== CEP41 – Centrosomal protein 41 in Chlorocebus sabaeus ==

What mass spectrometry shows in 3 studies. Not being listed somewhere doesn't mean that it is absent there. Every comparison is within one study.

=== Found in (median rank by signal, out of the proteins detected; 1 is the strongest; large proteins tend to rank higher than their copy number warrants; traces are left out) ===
- Vero E6 cells — #2800 of 5100 (2 studies, 2100 to 3600)
- Vero E6 cells (Chlorocebus sabaeus with Severe acute respiratory syndrome coronavirus 2) — #3000 of 5200 (2 studies, 2500 to 3600)
- COS-7 cells — #5200 of 7900 (1 study)